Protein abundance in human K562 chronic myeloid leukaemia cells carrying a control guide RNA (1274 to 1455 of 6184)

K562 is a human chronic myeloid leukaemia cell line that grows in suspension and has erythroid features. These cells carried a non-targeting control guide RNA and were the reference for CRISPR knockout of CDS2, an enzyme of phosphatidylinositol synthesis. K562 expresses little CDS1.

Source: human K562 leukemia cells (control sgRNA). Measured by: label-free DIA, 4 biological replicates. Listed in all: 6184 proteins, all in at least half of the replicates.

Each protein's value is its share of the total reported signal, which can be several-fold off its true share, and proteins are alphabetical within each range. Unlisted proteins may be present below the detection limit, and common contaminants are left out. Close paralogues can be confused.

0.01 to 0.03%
AAAS
AASDHPPT
ABCB6
ACACA
ACTN1
AGPS
ARHGAP18
ARL1
ARPC1B
ATP6V1E1
BLMH
BOP1
BPNT1
CAB39
CASP3
CBX5
CDC5L
CDK11B
CELF1
CEP350
CHLSN
CKAP5
CLIC4
CLTB
CMAS
CNN2
CNOT1
COPG1
COX5A
CPAP
CPNE3
CSDE1
CSTF2/CSTF2T
CSTF3
CTNNA2/CTNNA1
CTSZ
DDX23
DDX42
DNAJC11
DNAJC19
DNPEP
DNPH1
DOLPP1
DSTN
DTYMK
DYNLL1
EIF2B1
EIF2B2
EIF2B5
ELOB
EMG1
EPB41L2
EXOSC9
EZH2
FAM98B
FDFT1
FLYWCH1
FTSJ3
GALE
GCLM
GET3
GFUS
GTSF1
HCCS
HDAC1
HDAC7
HERC2
HIBADH
HM13
HMOX2
HNRNPLL
HSD17B11
IDH3B
IDI1
IPO11
ISOC1
KNTC1
KPNA6
LAS1L
LRRFIP2
LSS
LZTFL1
MAP7D3
MAT2B
METAP1
MRPL19
MRPL38
MRPL45
MRPL47
MRPL50
MRPL9
MRPS26
MRPS7
MTREX
MYL6
NCBP2
NDUFB10
NDUFB11
NDUFB4
NOMO1
NOP16
NRDC
NTPCR
NUDCD2
NUDT4B
NUMA1
NUP153
NUP155
NUP214
NUP37
NUP43
PAIP1
PDCD11
PGRMC2
PKLR
POLR1C
POLR2H
PRKAR2B
PRKCB
PRPF31
RAB21
RAB3GAP1
RAD21
RANBP2
RAVER1
RBM3
RDX
RECQL
RFC5
RMDN3
RPF2
RPL7L1
RRM2
SAR1A
SEC23B
SESN2
SLC25A11
SLC25A22
SLC43A3
SMAP
SMARCE1
SMC2
SMU1
SNX9
SRP54
SRP68
SRSF5
SSR3
STRAP
STX7
SZRD1
TK1
TLK2
TMED2
TMEM214
TOR1AIP1
TPP2
TRIP13
TRMT2A
TRPV2
TSG101
TSNAX
TXNRD1
TXNRD2
UBL5
UBR4
UCHL3
UGGT1
UNC13D
UQCRQ
USP15
USP4/USP15
VAPB
WDR11
WDR36
XPOT
XRN2
YOD1
ZC3H14
ZC3HAV1
ZFR
ZW10